Effect of CK2 inhibition on the proteome of Torin-treated human cultured cells (FAM134C experiment)

Human cultured cells from a FAM134C ER-phagy experiment received Torin, an mTOR inhibitor, either with or without SGC-CK2-1, a selective inhibitor of casein kinase 2 (CK2). CK2 phosphorylation is needed for regulatory ubiquitination and clustering of the ER-phagy receptors FAM134B and FAM134C when autophagy is induced.

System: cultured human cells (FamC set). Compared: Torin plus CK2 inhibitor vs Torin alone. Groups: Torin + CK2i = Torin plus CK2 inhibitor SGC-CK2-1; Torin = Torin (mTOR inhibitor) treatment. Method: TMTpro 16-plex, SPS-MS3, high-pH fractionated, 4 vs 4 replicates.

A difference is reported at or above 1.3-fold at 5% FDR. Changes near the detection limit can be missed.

Of 8238 proteins tested, 154 were higher and 101 lower in “Torin + CK2i” than in “Torin”.

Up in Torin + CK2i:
- ITGB3 (Integrin beta-3) — 2.4-fold, q=0.02
- LPIN1 (Phosphatidate phosphatase LPIN1) — 2.1-fold, q=1e-05
- LMTK2 (Serine/threonine-protein kinase LMTK2) — 2.1-fold, q=1e-05
- RIMKLB (Beta-citrylglutamate synthase B) — 2-fold, q=3e-05
- HMGA2 (High mobility group protein HMGI-C) — 2-fold, q=3e-05
- COL4A1 (Collagen alpha-1(IV) chain) — 2-fold, q=0.0006
- MYO7B (Unconventional myosin-VIIb) — 2-fold, q=0.0008
- BHLHE40 (Class E basic helix-loop-helix protein 40) — 2-fold, q=0.0002
- MAST3 (Microtubule-associated serine/threonine-protein kinase 3) — 1.9-fold, q=0.02
- MYO10 (Unconventional myosin-X) — 1.9-fold, q=0.0003
- NUCKS1 (Nuclear ubiquitous casein and cyclin-dependent kinase substrate 1) — 1.9-fold, q=0.0006
- ALKBH3 (Alpha-ketoglutarate-dependent dioxygenase alkB homolog 3) — 1.9-fold, q=0.003
- EDEM1 (ER degradation-enhancing alpha-mannosidase-like protein 1) — 1.9-fold, q=0.005
- TXNIP (Thioredoxin-interacting protein) — 1.8-fold, q=0.0008
- SIX1 (Homeobox protein SIX1) — 1.8-fold, q=0.002
- PREX1 (Phosphatidylinositol 3,4,5-trisphosphate-dependent Rac exchanger 1 protein) — 1.8-fold, q=0.0006
- FBRS (Probable fibrosin-1) — 1.8-fold, q=0.007
- TGFBI (Transforming growth factor-beta-induced protein ig-h3) — 1.8-fold, q=4e-05
- PPP3CC (Serine/threonine-protein phosphatase 2B catalytic subunit gamma isoform) — 1.7-fold, q=0.03
- SH3PXD2A (SH3 and PX domain-containing protein 2A) — 1.7-fold, q=0.0003
- MAST4 (Microtubule-associated serine/threonine-protein kinase 4) — 1.7-fold, q=0.0002
- SERPINE2 (Glia-derived nexin) — 1.7-fold, q=0.01
- LPIN2 (Phosphatidate phosphatase LPIN2) — 1.7-fold, q=4e-05
- RERE (Arginine-glutamic acid dipeptide repeats protein) — 1.7-fold, q=0.0003
- PGRMC1 (Membrane-associated progesterone receptor component 1) — 1.7-fold, q=4e-05
- NFIL3 (Nuclear factor interleukin-3-regulated protein) — 1.7-fold, q=0.0006
- MMP9 (Matrix metalloproteinase-9) — 1.7-fold, q=0.02
- ARG2 (Arginase-2, mitochondrial) — 1.6-fold, q=0.0002
- PCDHGC3 (Protocadherin gamma-C3) — 1.6-fold, q=0.03
- TTN (Titin) — 1.6-fold, q=0.03
- SLC27A6 (Long-chain fatty acid transport protein 6) — 1.6-fold, q=0.0006
- OASL (2'-5'-oligoadenylate synthase-like protein) — 1.6-fold, q=0.01
- PAGR1 (PAXIP1-associated glutamate-rich protein 1) — 1.6-fold, q=0.01
- IFNGR1 (Interferon gamma receptor 1) — 1.6-fold, q=0.006
- TCEAL2 (Transcription elongation factor A protein-like 2) — 1.6-fold, q=0.02
- ETV5 (ETS translocation variant 5) — 1.6-fold, q=0.02
- ZSCAN20 (Zinc finger and SCAN domain-containing protein 20) — 1.6-fold, q=0.02
- ACADL (Long-chain specific acyl-CoA dehydrogenase, mitochondrial) — 1.6-fold, q=0.008
- TMOD1 (Tropomodulin-1) — 1.6-fold, q=0.005
- NGFR (Tumor necrosis factor receptor superfamily member 16) — 1.6-fold, q=0.01
- ATN1 (Atrophin-1) — 1.6-fold, q=0.0006
- HMGA1 (High mobility group protein HMG-I/HMG-Y) — 1.6-fold, q=0.002
- B4GALNT1 (Beta-1,4 N-acetylgalactosaminyltransferase 1) — 1.6-fold, q=0.0008
- HELZ2 (3'-5' exoribonuclease HELZ2) — 1.6-fold, q=0.0001
- PCDH1 (Protocadherin-1) — 1.5-fold, q=0.003
- SOX17 (Transcription factor SOX-17) — 1.5-fold, q=0.03
- PLAT (Tissue-type plasminogen activator) — 1.5-fold, q=0.03
- JDP2 (Jun dimerization protein 2) — 1.5-fold, q=0.008
- EPHB3 (Ephrin type-B receptor 3) — 1.5-fold, q=0.02
- FAM111B (Serine protease FAM111B) — 1.5-fold, q=0.0001
- BACC1 (BPTF-associated chromatin complex component 1) — 1.5-fold, q=0.001
- ISG20 (Interferon-stimulated gene 20 kDa protein) — 1.5-fold, q=0.0006
- IRF2BPL (Probable E3 ubiquitin-protein ligase IRF2BPL) — 1.5-fold, q=0.003
- CBX1 (Chromobox protein homolog 1) — 1.5-fold, q=0.0001
- PGRMC2 (Membrane-associated progesterone receptor component 2) — 1.5-fold, q=0.0006
- CARD11 (Caspase recruitment domain-containing protein 11) — 1.5-fold, q=0.02
- TENT4A (Terminal nucleotidyltransferase 4A) — 1.5-fold, q=0.003
- PIMREG (Protein PIMREG) — 1.5-fold, q=0.0002
- CDS2 (Phosphatidate cytidylyltransferase 2) — 1.5-fold, q=0.001
- COL6A3 (Collagen alpha-3(VI) chain) — 1.5-fold, q=0.02
- ITGA2 (Integrin alpha-2) — 1.5-fold, q=0.003
- STIM2 (Stromal interaction molecule 2) — 1.5-fold, q=0.05
- GAP43 (Neuromodulin) — 1.5-fold, q=0.002
- SH3BP5 (SH3 domain-binding protein 5) — 1.5-fold, q=0.006
- SIX4 (Homeobox protein SIX4) — 1.5-fold, q=0.0002
- CDKN1B (Cyclin-dependent kinase inhibitor 1B) — 1.5-fold, q=0.04
- MAP3K6 (Mitogen-activated protein kinase kinase kinase 6) — 1.5-fold, q=0.002
- BICC1 (Protein bicaudal C homolog 1) — 1.5-fold, q=0.006
- KHDC4 (KH homology domain-containing protein 4) — 1.5-fold, q=0.0006
- FAM161A (Protein FAM161A) — 1.5-fold, q=0.003
- PPP1R2 (Protein phosphatase inhibitor 2) — 1.5-fold, q=0.0007
- SESN2 (Sestrin-2) — 1.5-fold, q=0.004
- FZD7 (Frizzled-7) — 1.4-fold, q=0.005
- KANK3 (KN motif and ankyrin repeat domain-containing protein 3) — 1.4-fold, q=0.005
- SYT2 (Synaptotagmin-2) — 1.4-fold, q=0.008
- HABP2 (Factor VII-activating protease) — 1.4-fold, q=0.04
- KLF13 (Krueppel-like factor 13) — 1.4-fold, q=0.007
- CACHD1 (VWFA and cache domain-containing protein 1) — 1.4-fold, q=0.003
- ITPRIP (Inositol 1,4,5-trisphosphate receptor-interacting protein) — 1.4-fold, q=0.002
- VLDLR (Very low-density lipoprotein receptor) — 1.4-fold, q=0.002
- MCF2L (Guanine nucleotide exchange factor DBS) — 1.4-fold, q=0.02
- H6PD (GDH/6PGL endoplasmic bifunctional protein) — 1.4-fold, q=0.005
- GPRASP2 (G-protein coupled receptor-associated sorting protein 2) — 1.4-fold, q=0.05
- CEBPB (CCAAT/enhancer-binding protein beta) — 1.4-fold, q=0.04
- APEX2 (DNA-(apurinic or apyrimidinic site) endonuclease 2) — 1.4-fold, q=0.001
- C2orf68 (UPF0561 protein C2orf68) — 1.4-fold, q=0.006
- MSANTD4 (Myb/SANT-like DNA-binding domain-containing protein 4) — 1.4-fold, q=0.008
- MAP3K11 (Mitogen-activated protein kinase kinase kinase 11) — 1.4-fold, q=0.04
- PDCL (Phosducin-like protein) — 1.4-fold, q=0.009
- SLC66A2 (Solute carrier family 66 member 2) — 1.4-fold, q=0.02
- TIGD2 (Tigger transposable element-derived protein 2) — 1.4-fold, q=0.04
- DNAAF9 (Dynein axonemal assembly factor 9) — 1.4-fold, q=0.02
- CTDSPL (CTD small phosphatase-like protein) — 1.4-fold, q=0.05
- ZNF771 (Zinc finger protein 771) — 1.4-fold, q=0.05
- FBXO33 (F-box only protein 33) — 1.4-fold, q=0.04
- E2F7 (Transcription factor E2F7) — 1.4-fold, q=0.01
- UHRF1 (E3 ubiquitin-protein ligase UHRF1) — 1.4-fold, q=0.0004
- PLXND1 (Plexin-D1) — 1.4-fold, q=0.01
- KIF4B (Chromosome-associated kinesin KIF4B) — 1.4-fold, q=0.04
- ZNF672 (Zinc finger protein 672) — 1.4-fold, q=0.02
- PNPLA6 (Patatin-like phospholipase domain-containing protein 6) — 1.4-fold, q=0.002
- IGSF3 (Immunoglobulin superfamily member 3) — 1.4-fold, q=0.002
- FIBCD1 (Fibrinogen C domain-containing protein 1) — 1.4-fold, q=0.03
- LEMD2 (LEM domain-containing protein 2) — 1.4-fold, q=0.04
- TMEM120A (Transmembrane protein 120A) — 1.4-fold, q=0.03
- COBL (Protein cordon-bleu) — 1.4-fold, q=0.04
- KCTD12 (BTB/POZ domain-containing protein KCTD12) — 1.4-fold, q=0.02
- PHF19 (PHD finger protein 19) — 1.4-fold, q=0.009
- ATAD2 (ATPase family AAA domain-containing protein 2) — 1.4-fold, q=0.0008
- CHKB (Choline/ethanolamine kinase) — 1.4-fold, q=0.005
- ASH1L (Histone-lysine N-methyltransferase ASH1L) — 1.4-fold, q=0.01
- SUN2 (SUN domain-containing protein 2) — 1.4-fold, q=0.01
- ALDH1L2 (Mitochondrial 10-formyltetrahydrofolate dehydrogenase) — 1.4-fold, q=0.02
- KAT6A (Histone acetyltransferase KAT6A) — 1.4-fold, q=0.002
- ETV4 (ETS translocation variant 4) — 1.4-fold, q=0.02
- HMGXB4 (HMG domain-containing protein 4) — 1.4-fold, q=0.005
- EXO5 (Exonuclease V) — 1.4-fold, q=0.02
- DMTN (Dematin) — 1.4-fold, q=0.002
- WEE1 (Wee1-like protein kinase) — 1.4-fold, q=0.01
- USP37 (Ubiquitin carboxyl-terminal hydrolase 37) — 1.4-fold, q=0.002
- COL4A2 (Collagen alpha-2(IV) chain) — 1.4-fold, q=0.01
- PMS2CL (Protein PMS2CL) — 1.4-fold, q=0.03
- JOSD1 (Josephin-1) — 1.4-fold, q=0.04
- LRATD2 (Protein LRATD2) — 1.3-fold, q=0.05
- C7orf25 (UPF0415 protein C7orf25) — 1.3-fold, q=0.02
- APBB2 (Amyloid beta precursor protein binding family B member 2) — 1.3-fold, q=0.02
- BRD9 (Bromodomain-containing protein 9) — 1.3-fold, q=0.007
- AFMID (Kynurenine formamidase) — 1.3-fold, q=0.02
- JADE1 (Protein Jade-1) — 1.3-fold, q=0.005
- KLHDC4 (Kelch domain-containing protein 4) — 1.3-fold, q=0.009
- PCK2 (Phosphoenolpyruvate carboxykinase [GTP], mitochondrial) — 1.3-fold, q=0.004
- CNPY4 (Protein canopy homolog 4) — 1.3-fold, q=0.03
- NOTCH3 (Neurogenic locus notch homolog protein 3) — 1.3-fold, q=0.04
- GPAT4 (Glycerol-3-phosphate acyltransferase 4) — 1.3-fold, q=0.002
- PTPRU (Receptor-type tyrosine-protein phosphatase U) — 1.3-fold, q=0.02
- PLXNA2 (Plexin-A2) — 1.3-fold, q=0.03
- FTL (Ferritin light chain) — 1.3-fold, q=0.007
- LRRC45 (Leucine-rich repeat-containing protein 45) — 1.3-fold, q=0.05
- CDK17 (Cyclin-dependent kinase 17) — 1.3-fold, q=0.001
- ZBTB41 (Zinc finger and BTB domain-containing protein 41) — 1.3-fold, q=0.02
- B3GLCT (Beta-1,3-glucosyltransferase) — 1.3-fold, q=0.005
- ATRX (Transcriptional regulator ATRX) — 1.3-fold, q=0.01
- ZCCHC2 (Zinc finger CCHC domain-containing protein 2) — 1.3-fold, q=0.03
- TMEM134 (Transmembrane protein 134) — 1.3-fold, q=0.01
- TADA3 (Transcriptional adapter 3) — 1.3-fold, q=0.005
- CTH (Cystathionine gamma-lyase) — 1.3-fold, q=0.02
- BMAL1 (Basic helix-loop-helix ARNT-like protein 1) — 1.3-fold, q=0.05
- FOXP1 (Forkhead box protein P1) — 1.3-fold, q=0.002
- SEZ6L2 (Seizure 6-like protein 2) — 1.3-fold, q=0.03
- IDH2 (Isocitrate dehydrogenase [NADP], mitochondrial) — 1.3-fold, q=0.02
- STN1 (CST complex subunit STN1) — 1.3-fold, q=0.009
- SLX4 (Structure-specific endonuclease subunit SLX4) — 1.3-fold, q=0.01
- ALDH1L1 (Cytosolic 10-formyltetrahydrofolate dehydrogenase) — 1.3-fold, q=0.02
- GLUL (Glutamine synthetase) — 1.3-fold, q=0.05

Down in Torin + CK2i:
- SP140 (Nuclear body protein SP140) — 2.3-fold, q=0.0006
- AEN (Apoptosis-enhancing nuclease) — 2.3-fold, q=3e-05
- SEC14L1 (SEC14-like protein 1) — 2.2-fold, q=1e-05
- SAA1 (Serum amyloid A-1 protein) — 2.1-fold, q=0.0001
- CDC42EP3 (Cdc42 effector protein 3) — 2.1-fold, q=2e-05
- TMEM45A (Transmembrane protein 45A) — 1.9-fold, q=4e-05
- FDFT1 (Squalene synthase) — 1.9-fold, q=4e-05
- NBEA (Neurobeachin) — 1.9-fold, q=0.02
- SNAPC1 (snRNA-activating protein complex subunit 1) — 1.9-fold, q=0.0008
- SLAMF7 (SLAM family member 7) — 1.8-fold, q=0.008
- CAVIN2 (Caveolae-associated protein 2) — 1.8-fold, q=0.0001
- CPA4 (Carboxypeptidase A4) — 1.8-fold, q=3e-05
- CCN1 (CCN family member 1) — 1.7-fold, q=0.003
- CD320 (CD320 antigen) — 1.7-fold, q=0.004
- INHBA (Inhibin beta A chain) — 1.7-fold, q=0.0002
- CTDNEP1 (CTD nuclear envelope phosphatase 1) — 1.7-fold, q=0.01
- RIN1 (Ras and Rab interactor 1) — 1.7-fold, q=3e-05
- FAR1 (Fatty acyl-CoA reductase 1) — 1.7-fold, q=0.0002
- ATP5MK (ATP synthase F(0) complex subunit k, mitochondrial) — 1.6-fold, q=0.03
- SPARC (SPARC) — 1.6-fold, q=0.002
- F3 (Tissue factor) — 1.6-fold, q=0.0004
- VGF (Neurosecretory protein VGF) — 1.6-fold, q=0.01
- EFEMP1 (EGF-containing fibulin-like extracellular matrix protein 1) — 1.6-fold, q=0.005
- LAMB2 (Laminin subunit beta-2) — 1.5-fold, q=0.006
- SQSTM1 (Sequestosome-1) — 1.5-fold, q=0.0001
- SPTBN4 (Spectrin beta chain, non-erythrocytic 4) — 1.5-fold, q=0.01
- DDX11 (ATP-dependent DNA helicase DDX11) — 1.5-fold, q=0.0002
- IL32 (Interleukin-32) — 1.5-fold, q=0.0007
- ITGBL1 (Integrin beta-like protein 1) — 1.5-fold, q=0.004
- NBR1 (Next to BRCA1 gene 1 protein) — 1.5-fold, q=0.0002
- TFPI (Tissue factor pathway inhibitor) — 1.5-fold, q=0.003
- AJUBA (LIM domain-containing protein ajuba) — 1.5-fold, q=0.002
- REEP3 (Receptor expression-enhancing protein 3) — 1.5-fold, q=0.0008
- KIFC3 (Kinesin-like protein KIFC3) — 1.5-fold, q=0.0001
- ARHGAP29 (Rho GTPase-activating protein 29) — 1.5-fold, q=0.0001
- ERBIN (Erbin) — 1.5-fold, q=0.0002
- LAMB3 (Laminin subunit beta-3) — 1.5-fold, q=0.0007
- LEPROT (Leptin receptor gene-related protein) — 1.4-fold, q=0.01
- RETREG3 (Reticulophagy regulator 3) — 1.4-fold, q=0.0005
- CALCOCO1 (Calcium-binding and coiled-coil domain-containing protein 1) — 1.4-fold, q=0.0008
- REEP4 (Receptor expression-enhancing protein 4) — 1.4-fold, q=0.0006
- GULP1 (PTB domain-containing engulfment adapter protein 1) — 1.4-fold, q=0.002
- TGFB2 (Transforming growth factor beta-2 proprotein) — 1.4-fold, q=0.001
- CLDN1 (Claudin-1) — 1.4-fold, q=0.02
- TSPAN4 (Tetraspanin-4) — 1.4-fold, q=0.006
- HLA-E (HLA class I histocompatibility antigen, alpha chain E) — 1.4-fold, q=0.01
- ARLN (Sarcoplasmic/endoplasmic reticulum calcium ATPase regulator ARLN) — 1.4-fold, q=0.03
- LAYN (Layilin) — 1.4-fold, q=0.02
- ZFP36L1 (mRNA decay activator protein ZFP36L1) — 1.4-fold, q=0.03
- ARMCX1 (Armadillo repeat-containing X-linked protein 1) — 1.4-fold, q=0.003
- FEM1B (Protein fem-1 homolog B) — 1.4-fold, q=0.001
- OGFRL1 (Opioid growth factor receptor-like protein 1) — 1.4-fold, q=0.005
- CSF2RA (Granulocyte-macrophage colony-stimulating factor receptor subunit alpha) — 1.4-fold, q=0.01
- RPL10L (Ribosomal protein uL16-like) — 1.4-fold, q=0.03
- ATRAID (All-trans retinoic acid-induced differentiation factor) — 1.4-fold, q=0.04
- ZNHIT6 (Box C/D snoRNA protein 1) — 1.4-fold, q=0.006
- OS9 (Protein OS-9) — 1.4-fold, q=0.004
- CALCOCO2 (Calcium-binding and coiled-coil domain-containing protein 2) — 1.4-fold, q=0.008
- IL17RA (Interleukin-17 receptor A) — 1.4-fold, q=0.03
- TMEM132A (Transmembrane protein 132A) — 1.4-fold, q=0.008
- CCND1 (G1/S-specific cyclin-D1) — 1.4-fold, q=0.003
- RND3 (Rho-related GTP-binding protein RhoE) — 1.4-fold, q=0.03
- TEX264 (Testis-expressed protein 264) — 1.4-fold, q=0.008
- SQLE (Squalene monooxygenase) — 1.4-fold, q=0.001
- TNFSF9 (Tumor necrosis factor ligand superfamily member 9) — 1.4-fold, q=0.04
- MTUS1 (Microtubule-associated tumor suppressor 1) — 1.4-fold, q=0.0008
- CDC34 (Ubiquitin-conjugating enzyme E2 R1) — 1.4-fold, q=0.01
- KLF5 (Krueppel-like factor 5) — 1.4-fold, q=0.006
- SLC7A2 (Cationic amino acid transporter 2) — 1.4-fold, q=0.01
- IL7R (Interleukin-7 receptor subunit alpha) — 1.4-fold, q=0.008
- DDX11L8 (Putative ATP-dependent DNA helicase DDX11-like protein 8) — 1.4-fold, q=0.05
- TRAF1 (TNF receptor-associated factor 1) — 1.3-fold, q=0.02
- SH2D5 (SH2 domain-containing protein 5) — 1.3-fold, q=0.03
- CGN (Cingulin) — 1.3-fold, q=0.006
- CAV1 (Caveolin-1) — 1.3-fold, q=0.01
- TPM2 (Tropomyosin beta chain) — 1.3-fold, q=0.008
- LEMD3 (Inner nuclear membrane protein Man1) — 1.3-fold, q=0.006
- CAVIN1 (Caveolae-associated protein 1) — 1.3-fold, q=0.02
- CRIM1 (Cysteine-rich motor neuron 1 protein) — 1.3-fold, q=0.01
- WWC1 (Protein KIBRA) — 1.3-fold, q=0.05
- PIP5K1A (Phosphatidylinositol 4-phosphate 5-kinase type-1 alpha) — 1.3-fold, q=0.002
- NOB1 (RNA-binding protein NOB1) — 1.3-fold, q=0.001
- KCT2 (Keratinocyte-associated transmembrane protein 2) — 1.3-fold, q=0.01
- CGAS (Cyclic GMP-AMP synthase) — 1.3-fold, q=0.001
- LIMA1 (LIM domain and actin-binding protein 1) — 1.3-fold, q=0.002
- PTPN14 (Tyrosine-protein phosphatase non-receptor type 14) — 1.3-fold, q=0.005
- TEX2 (Testis-expressed protein 2) — 1.3-fold, q=0.005
- DIP2B (Disco-interacting protein 2 homolog B) — 1.3-fold, q=0.01
- DLG5 (Disks large homolog 5) — 1.3-fold, q=0.0008
- RNF41 (E3 ubiquitin-protein ligase NRDP1) — 1.3-fold, q=0.03
- DDX12P (Putative ATP-dependent DNA helicase DDX12) — 1.3-fold, q=0.02
- LYRM1 (LYR motif-containing protein 1) — 1.3-fold, q=0.02
- ADGRE5 (Adhesion G protein-coupled receptor E5) — 1.3-fold, q=0.03
- LOXL2 (Lysyl oxidase homolog 2) — 1.3-fold, q=0.002
- PDLIM2 (PDZ and LIM domain protein 2) — 1.3-fold, q=0.0007
- NME7 (Nucleoside diphosphate kinase homolog 7) — 1.3-fold, q=0.02
- COL13A1 (Collagen alpha-1(XIII) chain) — 1.3-fold, q=0.04
- MISP (Mitotic interactor and substrate of PLK1) — 1.3-fold, q=0.03
- SDC1 (Syndecan-1) — 1.3-fold, q=0.006
- CCDC9B (Coiled-coil domain-containing protein 9B) — 1.3-fold, q=0.002
- SLC52A2 (Solute carrier family 52, riboflavin transporter, member 2) — 1.3-fold, q=0.02

Among the proteins that fall are the ER-phagy receptors TEX264 and RETREG3 and the autophagy receptor SQSTM1. The phosphatidate phosphatases LPIN1 and LPIN2 rise. The comparison is against Torin alone, not against untreated cells.